**Dscr3, Down syndrome critical region gene 3, Rattus norvegicus**

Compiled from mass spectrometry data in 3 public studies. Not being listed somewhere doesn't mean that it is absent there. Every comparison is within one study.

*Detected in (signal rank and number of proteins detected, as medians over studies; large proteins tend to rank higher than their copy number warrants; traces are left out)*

left atrium | no. 2700 of 5600 (1 study)
right atrium | no. 2900 of 5700 (1 study)
right ventricle | no. 3000 of 5300 (1 study)
left ventricle | no. 3100 of 5400 (1 study)
neurointermediate lobe of pituitary | no. 4100 of 7800 (1 study)

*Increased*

3 days of differentiation vs undifferentiated myoblasts, in membrane-enriched fraction of rat L6 myoblast cell line differentiated into myotubes: 1.5x (n=3)
7-day myotubes vs undifferentiated myoblasts, in membrane-enriched fraction of rat L6 myoblast cell line differentiated into myotubes: 1.8x (n=3)